# PCDHGA11 – Protocadherin gamma-A11 in Homo sapiens

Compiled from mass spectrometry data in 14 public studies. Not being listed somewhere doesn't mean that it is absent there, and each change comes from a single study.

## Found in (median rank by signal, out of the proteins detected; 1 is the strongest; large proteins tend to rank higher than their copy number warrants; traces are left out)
- cardiac fibroblasts  #2400 of 3900 (1 study)
- HFFF2 cells  #4000 of 6700 (1 study)
- GAMG cells  #4500 of 7400 (1 study)
- TIG-3 cells  #4300 of 6700 (1 study)

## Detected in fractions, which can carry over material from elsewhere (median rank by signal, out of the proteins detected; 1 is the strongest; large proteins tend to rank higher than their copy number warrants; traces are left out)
- HaCaT cells, cell surface  #290 of 1100 (1 study)
- REH cells, cell surface  #420 of 2300 (1 study)

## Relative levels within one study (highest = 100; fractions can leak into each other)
- REH cells cell surface 100
- REH cells 100, COG-LL-355h cells 61, HPB-ALL cells 50, HAL-01 cells 44, down to MN-60 cells 13

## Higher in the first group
- human ASC/TERT1 adipose-derived mesenchymal stem cells carrying an empty vector; osteogenic induction for 14 days vs growth medium (day 0), mock control cells: quantified only in mock day 14 (n=3)
- human LX2 hepatic stellate cells; A-83-01 vs no inhibitor, both with TGFb: 1.5-fold (n=3)
- in vitro differentiated human SGBS adipocytes; 10 µM TCBPA vs DMSO (8 days): 1.9-fold (n=4)
- human SU-DHL-6 diffuse large B cell lymphoma cells; DOT1L inhibitor plus EZH2 inhibitor vs DMSO: 1.5-fold (n=4)

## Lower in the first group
- human HMC3 microglial cells; narciclasine (24 h) vs DMSO: 3.4-fold (n=3)
- human HMC3 microglial cells; Torin2 (24 h) vs DMSO: 1.7-fold (n=3)
- NP-40-insoluble fraction of human IMR90 lung fibroblasts; replicative senescent vs proliferative: 2.4-fold (n=4)
- NP-40-insoluble fraction of human IMR90 lung fibroblasts; replicative senescent vs proliferative, both ATP-supplemented: 2.9-fold (n=4)
- human IMR90 lung fibroblasts; replicative senescence vs proliferative cells: 3.6-fold (n=4)
- human IMR90 lung fibroblasts; replicative senescence vs proliferative: 2.4-fold (n=4)
- human IMR90 lung fibroblasts; replicative senescence vs proliferative, both treated with 8 uM Bortezomib for 4 h: 2-fold (n=4)
- in vitro differentiated human SGBS adipocytes; 10 µM TBBPA vs DMSO (8 days): quantified only in DMSO 8 days (n=4)

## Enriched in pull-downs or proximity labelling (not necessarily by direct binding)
- anti-FLAG pull-downs from human 293FT cells; FLAG-SPSB1 pull-down vs empty vector pull-down: quantified only in SPSB1 bait (n=4)